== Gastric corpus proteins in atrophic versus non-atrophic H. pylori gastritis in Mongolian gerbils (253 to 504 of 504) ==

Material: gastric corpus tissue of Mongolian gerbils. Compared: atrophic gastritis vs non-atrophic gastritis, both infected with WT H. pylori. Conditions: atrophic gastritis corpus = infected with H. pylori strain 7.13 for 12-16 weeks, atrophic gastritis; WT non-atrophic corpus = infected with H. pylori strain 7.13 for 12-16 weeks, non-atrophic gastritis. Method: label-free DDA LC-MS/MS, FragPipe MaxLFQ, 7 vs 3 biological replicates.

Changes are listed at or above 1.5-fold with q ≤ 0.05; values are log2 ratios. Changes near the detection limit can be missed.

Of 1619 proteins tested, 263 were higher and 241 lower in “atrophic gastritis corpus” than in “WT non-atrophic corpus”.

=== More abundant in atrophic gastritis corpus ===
proteasome subunit alpha type-6 (XP_021514799.1): +1.0, 7/7 agree, q=0.006; adenylyl cyclase-associated protein 1 isoform X1 (XP_021495148.1): +0.9, 7/7 agree, q=0.01; ubiquitin-associated protein 2-like isoform X1 (XP_021502415.1): +0.9, 7/7 agree, q=0.03; Actin-related protein 2/3 complex subunit 5 (Arpc5): +0.9, 7/7 agree, q=0.03; protein AHNAK2 isoform X2 (XP_021509839.1): +0.9, 2/2 agree, q=0.04; cell cycle and apoptosis regulator protein 2 isoform X1 (XP_021498096.1): +0.9, 7/7 agree, q=0.02; vacuolar protein sorting-associated protein 4B (XP_021508078.1): +0.9, 7/7 agree, q=0.02; proteasome subunit alpha type-7 (XP_006976104.1): +0.9, 7/7 agree, q=0.01; cytoskeleton-associated protein 4 (XP_021516196.1): +0.9, 7/7 agree, q=0.02; 26S protease regulatory subunit 8 (XP_021489950.1): +0.9, 7/7 agree, q=0.02; DNA ligase 3 isoform X1 (XP_021498328.1): +0.9, 4/4 agree, q=0.03; stromal membrane-associated protein 2 (XP_021495151.1): +0.9, 7/7 agree, q=0.02; band 4.1-like protein 2 isoform X1 (XP_021501345.1): +0.9, 7/7 agree, q=0.01; chloride intracellular channel protein 1 (XP_021511542.1): +0.9, 7/7 agree, q=0.01; murinoglobulin-2-like (XP_021485341.1): +0.9, 7/7 agree, q=0.05; transmembrane 9 superfamily member 2 (XP_021500156.1): +0.9, 7/7 agree, q=0.01; 5'-3' exoribonuclease 2 (XP_021501968.1): +0.9, 6/6 agree, q=0.02; myosin-9 (XP_021492393.1): +0.9, 7/7 agree, q=0.01; U2 snRNP-associated SURP motif-containing protein isoform X1 (XP_021508768.1): +0.9, 7/7 agree, q=0.03; arf-GAP domain and FG repeat-containing protein 1 isoform X1 (XP_021515925.1): +0.9, 6/6 agree, q=0.01; serotransferrin-like (XP_021518927.1): +0.9, 7/7 agree, q=0.05; cAMP-dependent protein kinase type I-alpha regulatory subunit (XP_021511409.1): +0.9, 7/7 agree, q=0.03; pyridoxal-dependent decarboxylase domain-containing protein 1 isoform X4 (XP_021506483.1): +0.9, 7/7 agree, q=0.02; proteasome subunit alpha type-1 (XP_021505279.1): +0.8, 7/7 agree, q=0.02; eIF5-mimic protein 2 (NP_001193542.1): +0.8, 7/7 agree, q=0.02; transketolase (XP_021490883.1): +0.8, 7/7 agree, q=0.02; 5'-AMP-activated protein kinase catalytic subunit alpha-1 (XP_021515777.1): +0.8, 6/6 agree, q=0.02; T-complex protein 1 subunit eta (XP_021490195.1): +0.8, 7/7 agree, q=0.007; XP_021494974.1: +0.8, 7/7 agree, q=0.01; copine-3 isoform X1 (XP_021518495.1): +0.8, 7/7 agree, q=0.01.
echinoderm microtubule-associated protein-like 4 isoform X1 (XP_021504379.1): +0.8, 7/7 agree, q=0.02; Golgi phosphoprotein 3 (NP_076467.2): +0.8, 7/7 agree, q=0.02; protein disulfide-isomerase A4 (XP_021518899.1): +0.8, 7/7 agree, q=0.02; arginine--tRNA ligase, cytoplasmic (XP_021487171.1): +0.8, 7/7 agree, q=0.03; splicing factor 3A subunit 2 (XP_021504598.1): +0.8, 7/7 agree, q=0.02; transcription intermediary factor 1-beta (XP_021515515.1): +0.8, 7/7 agree, q=0.03; chromodomain-helicase-DNA-binding protein 4 isoform X1 (XP_021492686.1): +0.8, 6/6 agree, q=0.01; SUN domain-containing protein 2 isoform X1 (XP_021508100.1): +0.8, 7/7 agree, q=0.03; annexin A2 (XP_021508328.1): +0.8, 7/7 agree, q=0.02; coactosin-like protein (XP_003495161.1): +0.8, 7/7 agree, q=0.01; transcription activator BRG1 isoform X1 (XP_021499439.1): +0.8, 7/7 agree, q=0.02; actin-related protein 3-like (XP_021518520.1): +0.8, 7/7 agree, q=0.01; adaptin ear-binding coat-associated protein 2 (XP_021485307.1): +0.8, 6/6 agree, q=0.05; transmembrane protein 87A isoform X2 (XP_021495070.1): +0.7, 7/7 agree, q=0.04; protein sel-1 homolog 1 isoform X1 (XP_021513170.1): +0.7, 6/6 agree, q=0.04; monocarboxylate transporter 1 (XP_021489884.1): +0.7, 7/7 agree, q=0.01; heat shock protein HSP 90-alpha (XP_021500714.1): +0.7, 7/7 agree, q=0.02; XP_021514935.1: +0.7, 7/7 agree, q=0.02; 26S proteasome regulatory subunit 6B (Psmc4): +0.7, 7/7 agree, q=0.01; epithelial cell adhesion molecule (XP_021500168.1): +0.7, 4/4 agree, q=0.04; protein transport protein Sec23A (XP_021501442.1): +0.7, 7/7 agree, q=0.02; thioredoxin-related transmembrane protein 1 (XP_021483899.1): +0.7, 7/7 agree, q=0.009; 26S proteasome non-ATPase regulatory subunit 6 (XP_021507913.1): +0.7, 7/7 agree, q=0.01; aminopeptidase B (XP_021492327.1): +0.7, 7/7 agree, q=0.02; 26S proteasome regulatory subunit 10B (XP_001159476.1): +0.7, 7/7 agree, q=0.02; raftlin isoform X1 (XP_021491921.1): +0.7, 7/7 agree, q=0.03; dipeptidyl peptidase 3 (XP_021505945.1): +0.7, 7/7 agree, q=0.004; glycogen phosphorylase, brain form (XP_021516380.1): +0.7, 7/7 agree, q=0.04; SUMO-activating enzyme subunit 2 isoform X1 (XP_021497413.1): +0.7, 7/7 agree, q=0.02; T-complex protein 1 subunit beta (XP_021499319.1): +0.7, 7/7 agree, q=0.02.
mitochondrial import receptor subunit TOM34 isoform X2 (XP_021491984.1): +0.7, 6/6 agree, q=0.02; farnesyl pyrophosphate synthase isoform X1 (XP_021493460.1): +0.7, 7/7 agree, q=0.04; heat shock protein HSP 90-beta (XP_004739851.1): +0.7, 7/7 agree, q=0.02; ruvB-like 2 (NP_001020576.2): +0.7, 6/6 agree, q=0.02; 14-3-3 protein eta (Ywhah): +0.7, 7/7 agree, q=0.01; insulin-degrading enzyme isoform X2 (XP_021486956.1): +0.7, 7/7 agree, q=0.02; ATP-binding cassette sub-family F member 1 (XP_021507024.1): +0.7, 7/7 agree, q=0.02; 26S proteasome regulatory subunit 4 (NP_001039154.1): +0.7, 7/7 agree, q=0.02; 26S proteasome non-ATPase regulatory subunit 3 (XP_005076004.1): +0.7, 7/7 agree, q=0.01; glycerol-3-phosphate phosphatase (XP_021500440.1): +0.7, 6/6 agree, q=0.02; actin-related protein 2/3 complex subunit 2 (XP_021520029.1): +0.7, 7/7 agree, q=0.02; rRNA 2'-O-methyltransferase fibrillarin (XP_021515978.1): +0.7, 7/7 agree, q=0.04; AP-2 complex subunit alpha-1 isoform X1 (XP_021489523.1): +0.7, 7/7 agree, q=0.01; T-complex protein 1 subunit gamma (XP_021493402.1): +0.7, 7/7 agree, q=0.02; glucose-6-phosphate isomerase (XP_021497443.1): +0.7, 7/7 agree, q=0.02; RNA-binding protein 14 isoform X1 (XP_003510184.1): +0.7, 7/7 agree, q=0.01; nardilysin isoform X1 (XP_021516511.1): +0.7, 6/6 agree, q=0.03; ras-related protein Rab-5C (NP_001099310.2): +0.7, 7/7 agree, q=0.03; trifunctional purine biosynthetic protein adenosine-3 (XP_021484297.1): +0.6, 7/7 agree, q=0.02; transcription elongation regulator 1 (XP_021483921.1): +0.6, 7/7 agree, q=0.03; annexin A7 isoform X1 (XP_021498626.1): +0.6, 7/7 agree, q=0.05; prolow-density lipoprotein receptor-related protein 1 (XP_021513718.1): +0.6, 7/7 agree, q=0.01; protein HID1 (XP_021491030.1): +0.6, 7/7 agree, q=0.02; syntaxin-7 (XP_021509376.1): +0.6, 7/7 agree, q=0.02; ADP-ribosylation factor 4 (Arf4): +0.6, 7/7 agree, q=0.03; moesin, partial (XP_021484010.1): +0.6, 7/7 agree, q=0.04; T-complex protein 1 subunit theta (XP_021503680.1): +0.6, 7/7 agree, q=0.02; dual specificity mitogen-activated protein kinase kinase 4 isoform X1 (XP_021499025.1): +0.6, 7/7 agree, q=0.02; RuvB-like 1 (Ruvbl1): +0.6, 6/7 agree, q=0.04; Pre-mRNA-processing factor 19 (Prpf19): +0.6, 6/7 agree, q=0.04.
protein kinase C delta type isoform X1 (XP_021490902.1): +0.6, 7/7 agree, q=0.03; UTP--glucose-1-phosphate uridylyltransferase isoform X1 (XP_021510005.1): +0.6, 7/7 agree, q=0.03; 26S proteasome non-ATPase regulatory subunit 2 (XP_021494205.1): +0.6, 7/7 agree, q=0.03; ATP-dependent RNA helicase DDX42 (XP_021489974.1): +0.6, 7/7 agree, q=0.02; polypyrimidine tract-binding protein 1 isoform X1 (XP_021497589.1): +0.6, 7/7 agree, q=0.03; endophilin-B1 isoform X1 (XP_021513702.1): +0.6, 7/7 agree, q=0.02; T-complex protein 1 subunit zeta (XP_021512892.1): +0.6, 7/7 agree, q=0.02; E3 SUMO-protein ligase RanBP2 isoform X1 (XP_021512391.1): +0.6, 7/7 agree, q=0.02; actin-related protein 3-like (XP_021482629.1): +0.6, 7/7 agree, q=0.02; microtubule-associated protein 1S (XP_021493821.1): +0.6, 7/7 agree, q=0.04; cation-dependent mannose-6-phosphate receptor (XP_021505666.1): +0.6, 7/7 agree, q=0.05.

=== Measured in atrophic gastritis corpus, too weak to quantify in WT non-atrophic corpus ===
FACT complex subunit SSRP1 (XP_021498540.1): 6/7 replicates; proteasome subunit alpha type-4 (XP_008821634.1): 6/7 replicates; bridging integrator 2 (XP_021514474.1): 6/7 replicates; cation-independent mannose-6-phosphate receptor-like, partial (XP_021483558.1): 6/7 replicates; dnaJ homolog subfamily C member 10 (XP_021513134.1): 6/7 replicates; sterol-4-alpha-carboxylate 3-dehydrogenase, decarboxylating (XP_021482747.1): 7/7 replicates; galectin-3-binding protein (XP_021495636.1): 6/7 replicates.

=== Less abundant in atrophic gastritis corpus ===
long-chain-fatty-acid--CoA ligase 1 isoform X1 (XP_021506438.1): -1.6, 7/7 agree, q=0.02; NADH dehydrogenase [ubiquinone] 1 beta subcomplex subunit 9 (XP_021499408.1): -1.6, 7/7 agree, q=0.02; centromere protein V (XP_021494852.1): -1.6, 7/7 agree, q=0.02; huntingtin-interacting protein 1-related protein (XP_021508430.1): -1.6, 7/7 agree, q=0.02; NADH dehydrogenase [ubiquinone] 1 beta subcomplex subunit 5, mitochondrial (XP_021505602.1): -1.5, 7/7 agree, q=0.02; XP_021497108.1: -1.5, 7/7 agree, q=0.03; 39S ribosomal protein L41, mitochondrial (XP_021519038.1): -1.5, 6/6 agree, q=0.02; NADH dehydrogenase [ubiquinone] 1 alpha subcomplex subunit 2 (XP_021507388.1): -1.5, 6/7 agree, q=0.05; 2-oxoglutarate dehydrogenase, mitochondrial isoform X2 (XP_021488350.1): -1.5, 7/7 agree, q=0.04; ATP synthase F(0) complex subunit B1, mitochondrial (XP_021514453.1): -1.5, 7/7 agree, q=0.04.
malate dehydrogenase, mitochondrial (XP_021505014.1): -1.5, 6/7 agree, q=0.04; cathepsin D (XP_021489123.1): -1.5, 7/7 agree, q=0.02; isocitrate dehydrogenase (XP_021500777.1): -1.5, 7/7 agree, q=0.03; CDGSH iron-sulfur domain-containing protein 1 (XP_021511268.1): -1.5, 7/7 agree, q=0.05; cytochrome c oxidase subunit 6A1, mitochondrial (XP_021487433.1): -1.5, 7/7 agree, q=0.03; epidermal growth factor receptor kinase substrate 8-like protein 2 (XP_021501898.1): -1.5, 7/7 agree, q=0.04; MICOS complex subunit Mic60 (XP_021517132.1): -1.5, 7/7 agree, q=0.03; ADP/ATP translocase 1 (XP_021506441.1): -1.5, 7/7 agree, q=0.04; cytochrome c oxidase subunit 6C-2 (XP_021516741.1): -1.5, 7/7 agree, q=0.05; electron transfer flavoprotein subunit alpha, mitochondrial (XP_021511914.1): -1.5, 7/7 agree, q=0.03.
ezrin (XP_021491390.1): -1.5, 7/7 agree, q=0.03; small integral membrane protein 20 (XP_021499984.1): -1.4, 6/6 agree, q=0.02; histidine triad nucleotide-binding protein 2, mitochondrial (XP_021514133.1): -1.4, 7/7 agree, q=0.02; cytochrome c oxidase subunit 4 isoform 1, mitochondrial (XP_021497192.1): -1.4, 7/7 agree, q=0.04; NADH dehydrogenase [ubiquinone] 1 subunit C2 (XP_021490456.1): -1.4, 7/7 agree, q=0.02; radixin isoform X1 (XP_021496914.1): -1.4, 7/7 agree, q=0.02; laminin subunit alpha-2 (XP_021510224.1): -1.4, 7/7 agree, q=0.02; ladinin-1 (XP_021492351.1): -1.4, 6/6 agree, q=0.02; plasmalemma vesicle-associated protein (XP_021483265.1): -1.4, 7/7 agree, q=0.02; peptidyl-prolyl cis-trans isomerase F, mitochondrial (XP_021518853.1): -1.4, 7/7 agree, q=0.04.
MICOS complex subunit MIC13 (XP_021488685.1): -1.4, 7/7 agree, q=0.02; lon protease homolog, mitochondrial (XP_021488640.1): -1.4, 7/7 agree, q=0.02; cytochrome c oxidase subunit II (YP_008994658.1): -1.4, 6/7 agree, q=0.04; cytochrome b-c1 complex subunit 8 (XP_021493016.1): -1.4, 7/7 agree, q=0.04; protein kinase C and casein kinase substrate in neurons protein 3 isoform X1 (XP_021496502.1): -1.4, 5/5 agree, q=0.04; catalase (XP_021514441.1): -1.3, 7/7 agree, q=0.01; succinate--CoA ligase (XP_021501272.1): -1.3, 6/7 agree, q=0.05; glutathione peroxidase 1 (XP_021517612.1): -1.3, 7/7 agree, q=0.02; tubulointerstitial nephritis antigen-like (XP_021492246.1): -1.3, 7/7 agree, q=0.02; endonuclease (XP_021503497.1): -1.3, 6/6 agree, q=0.05.
NADH dehydrogenase [ubiquinone] 1 alpha subcomplex subunit 3 (XP_021505197.1): -1.3, 5/5 agree, q=0.03; band 4.1-like protein 1 isoform X5 (XP_021506651.1): -1.3, 7/7 agree, q=0.03; pyruvate dehydrogenase E1 component subunit alpha, somatic form, mitochondrial (XP_021482728.1): -1.3, 7/7 agree, q=0.04; cationic amino acid transporter 2 isoform X1 (XP_021482786.1): -1.3, 3/3 agree, q=0.02; laminin subunit alpha-2-like, partial (XP_021510977.1): -1.3, 7/7 agree, q=0.02; 60 kDa heat shock protein, mitochondrial (XP_021498024.1): -1.3, 7/7 agree, q=0.02; phosphate carrier protein, mitochondrial isoform X1 (XP_021482561.1): -1.3, 6/7 agree, q=0.05; kinesin-like protein KIF13B (XP_021509964.1): -1.3, 7/7 agree, q=0.03; syntaxin-12 (XP_021499669.1): -1.3, 7/7 agree, q=0.02; malate dehydrogenase, cytoplasmic (XP_021510002.1): -1.2, 7/7 agree, q=0.05.
aspartate aminotransferase, mitochondrial isoform X1 (XP_021497224.1): -1.2, 7/7 agree, q=0.03; sulfite oxidase, mitochondrial (XP_021510498.1): -1.2, 2/2 agree, q=0.04; probable D-lactate dehydrogenase, mitochondrial (XP_021488189.1): -1.2, 7/7 agree, q=0.03; furin (XP_021500950.1): -1.2, 2/2 agree, q=0.04; calponin-3 (XP_021517331.1): -1.2, 7/7 agree, q=0.02; glutamate dehydrogenase 1, mitochondrial (XP_021491664.1): -1.2, 7/7 agree, q=0.02; epsin-3 isoform X1 (XP_021498807.1): -1.2, 2/2 agree, q=0.02; protein NDRG2 isoform X1 (XP_021507968.1): -1.2, 4/4 agree, q=0.02; dehydrogenase/reductase SDR family member 4 (XP_021505986.1): -1.2, 6/7 agree, q=0.05; 3-hydroxyacyl-CoA dehydrogenase type-2 (XP_021483272.1): -1.2, 7/7 agree, q=0.04.
adipocyte plasma membrane-associated protein (XP_021517731.1): -1.2, 7/7 agree, q=0.03; isocitrate dehydrogenase (XP_021498801.1): -1.2, 7/7 agree, q=0.03; leucine-rich PPR motif-containing protein, mitochondrial (XP_021508456.1): -1.2, 7/7 agree, q=0.003; lysophosphatidic acid phosphatase type 6 (XP_021488041.1): -1.1, 7/7 agree, q=0.02; fatty acid-binding protein, adipocyte (XP_021501318.1): -1.1, 7/7 agree, q=0.03; selenium-binding protein 1 (XP_021503772.1): -1.1, 7/7 agree, q=0.02; voltage-dependent anion-selective channel protein 1 (XP_021494560.1): -1.1, 7/7 agree, q=0.03; 39S ribosomal protein L15, mitochondrial (XP_021481900.1): -1.1, 3/3 agree, q=0.02; aldose 1-epimerase (XP_021490047.1): -1.1, 7/7 agree, q=0.01; methyl-CpG-binding protein 2 isoform X1 (XP_021520537.1): -1.1, 7/7 agree, q=0.02.
lumican (XP_021519150.1): -1.1, 7/7 agree, q=0.04; GTP:AMP phosphotransferase AK3, mitochondrial (XP_021489913.1): -1.1, 7/7 agree, q=0.04; peroxiredoxin-6 (XP_021512150.1): -1.1, 7/7 agree, q=0.02; serine--tRNA ligase, cytoplasmic isoform X1 (XP_021487368.1): -1.1, 6/6 agree, q=0.02; GTPase KRas isoform X2 (XP_021509772.1): -1.0, 4/4 agree, q=0.03; asporin (XP_021513898.1): -1.0, 6/6 agree, q=0.02; integrin alpha-6 (XP_021515984.1): -1.0, 7/7 agree, q=0.02; MICOS complex subunit MIC27 (XP_021484979.1): -1.0, 7/7 agree, q=0.05; lamin (XP_021493399.1): -1.0, 7/7 agree, q=0.01; keratin, type I cytoskeletal 18 (XP_021499229.1): -1.0, 7/7 agree, q=0.04.
bifunctional coenzyme A synthase (XP_021496876.1): -1.0, 7/7 agree, q=0.02; beta-1-syntrophin-like, partial (XP_021483290.1): -1.0, 3/3 agree, q=0.05; stress-70 protein, mitochondrial (XP_021509034.1): -1.0, 7/7 agree, q=0.01; junctional adhesion molecule A (XP_021502791.1): -1.0, 7/7 agree, q=0.04; adenylate kinase 2, mitochondrial isoform X1 (XP_021492860.1): -1.0, 7/7 agree, q=0.004; enoyl-CoA delta isomerase 2, mitochondrial isoform X1 (XP_021507745.1): -1.0, 7/7 agree, q=0.004; peroxiredoxin-2 (XP_021487947.1): -1.0, 7/7 agree, q=0.02; phosphatidylethanolamine-binding protein 1 (XP_021498492.1): -1.0, 7/7 agree, q=0.02; protein NDRG1 (XP_021514391.1): -0.9, 7/7 agree, q=0.01; spectrin alpha chain, non-erythrocytic 1 isoform X1 (XP_021501158.1): -0.9, 2/2 agree, q=0.03.
collagen alpha-1(V) chain isoform X1 (XP_021494005.1): -0.9, 7/7 agree, q=0.05; aminoacylase-1 isoform X1 (XP_021495526.1): -0.9, 6/6 agree, q=0.01; ATP-dependent (S)-NAD(P)H-hydrate dehydratase isoform X1 (XP_021493193.1): -0.9, 6/6 agree, q=0.01; voltage-dependent anion-selective channel protein 2 (XP_021493178.1): -0.9, 7/7 agree, q=0.04; asparagine synthetase [glutamine-hydrolyzing] isoform X1 (XP_021503299.1): -0.9, 7/7 agree, q=0.004; collagen alpha-1(XV) chain isoform X1 (XP_021497172.1): -0.9, 3/3 agree, q=0.02; nidogen-1 (XP_021516548.1): -0.9, 7/7 agree, q=0.05; protein kinase C delta-binding protein (XP_021510744.1): -0.9, 3/3 agree, q=0.03; signal recognition particle receptor subunit alpha (XP_021504090.1): -0.9, 6/6 agree, q=0.02; polyadenylate-binding protein 4 isoform X1 (XP_021495141.1): -0.9, 7/7 agree, q=0.01.
cytochrome b5 (XP_021484451.1): -0.9, 7/7 agree, q=0.02; NADH dehydrogenase [ubiquinone] flavoprotein 3, mitochondrial (XP_021500834.1): -0.9, 5/5 agree, q=0.04; utrophin-like, partial (XP_021483979.1): -0.9, 7/7 agree, q=0.04; elongation factor (XP_021515302.1): -0.8, 7/7 agree, q=0.03; spectrin alpha chain, non-erythrocytic 1 isoform X4 (XP_021501393.1): -0.8, 7/7 agree, q=0.02; methylcrotonoyl-CoA carboxylase subunit alpha, mitochondrial (XP_021488806.1): -0.8, 2/2 agree, q=0.05; chloride intracellular channel protein 5 (XP_021505143.1): -0.8, 2/2 agree, q=0.05; glutathione S-transferase Mu 1 (XP_021487344.1): -0.8, 7/7 agree, q=0.03; acyl-CoA synthetase family member 3, mitochondrial (XP_021486868.1): -0.8, 2/2 agree, q=0.04; 28S ribosomal protein S34, mitochondrial (XP_021492851.1): -0.8, 7/7 agree, q=0.02.
alpha-actinin-4 isoform X1 (XP_021499598.1): -0.8, 7/7 agree, q=0.03; complement component 1 Q subcomponent-binding protein, mitochondrial (XP_021517012.1): -0.8, 4/4 agree, q=0.04; 2,4-dienoyl-CoA reductase, mitochondrial (XP_021486586.1): -0.8, 7/7 agree, q=0.04; voltage-dependent anion-selective channel protein 3 isoform X1 (XP_021506148.1): -0.8, 7/7 agree, q=0.04; peroxiredoxin-5, mitochondrial (XP_021497943.1): -0.8, 6/7 agree, q=0.03; peptidyl-tRNA hydrolase ICT1, mitochondrial isoform X1 (XP_021491066.1): -0.8, 5/5 agree, q=0.02; isobutyryl-CoA dehydrogenase, mitochondrial isoform X1 (XP_021518169.1): -0.8, 2/2 agree, q=0.05; H2B.U histone 1 (NP_001103111.1): -0.8, 7/7 agree, q=0.04; L-xylulose reductase (XP_021493057.1): -0.7, 4/4 agree, q=0.02; Signal peptidase complex catalytic subunit SEC11C (Sec11c) from Mus musculus: -0.7, 7/7 agree, q=0.02.
START domain-containing protein 10 (XP_021496628.1): -0.7, 7/7 agree, q=0.03; spectrin beta chain, non-erythrocytic 1 isoform X2 (XP_021502594.1): -0.7, 7/7 agree, q=0.02; 3'(2'),5'-bisphosphate nucleotidase 1 isoform X1 (XP_021491471.1): -0.7, 7/7 agree, q=0.02; actin-related protein 2/3 complex subunit 1A (XP_021515737.1): -0.7, 7/7 agree, q=0.03; 55 kDa erythrocyte membrane protein (XP_021482607.1): -0.7, 6/7 agree, q=0.05; inositol monophosphatase 1 (XP_021501328.1): -0.7, 7/7 agree, q=0.02; nucleoside diphosphate kinase B (XP_021498793.1): -0.7, 7/7 agree, q=0.03; thioredoxin-related transmembrane protein 2 (XP_021498573.1): -0.7, 7/7 agree, q=0.02; Endothelial differentiation-related factor 1 (Edf1) from Rattus norvegicus: -0.7, 7/7 agree, q=0.03; protein DJ-1 isoform X1 (XP_021512011.1): -0.7, 7/7 agree, q=0.04.
peptidyl-prolyl cis-trans isomerase FKBP3 (XP_021512891.1): -0.7, 7/7 agree, q=0.03; 28S ribosomal protein S6, mitochondrial (XP_021484447.1): -0.7, 7/7 agree, q=0.03; Prohibitin 1 (Phb1) from Mus musculus: -0.7, 7/7 agree, q=0.04; 40S ribosomal protein S28 (WP_079866251.1): -0.7, 7/7 agree, q=0.02; annexin A10-like, partial (XP_021483453.1): -0.7, 3/3 agree, q=0.04; Ras-related protein Ral-A (Rala) from Mus musculus: -0.6, 7/7 agree, q=0.03; ATP-dependent Clp protease proteolytic subunit, mitochondrial (XP_021488702.1): -0.6, 4/4 agree, q=0.05; protein FAM98A (XP_021515166.1): -0.6, 5/5 agree, q=0.04; Ras-related protein Rab-11A (RAB11A) from Canis lupus: -0.6, 7/7 agree, q=0.04; coiled-coil domain-containing protein 47 (XP_021489976.1): -0.6, 7/7 agree, q=0.02.
39S ribosomal protein L43, mitochondrial (XP_021505412.1): -0.6, 6/6 agree, q=0.03; presequence protease, mitochondrial isoform X1 (XP_021512744.1): -0.6, 7/7 agree, q=0.03; dihydropteridine reductase (XP_021520073.1): -0.6, 6/6 agree, q=0.02; heat shock 70 kDa protein 1A isoform X1 (XP_021511562.1): -0.6, 7/7 agree, q=0.03.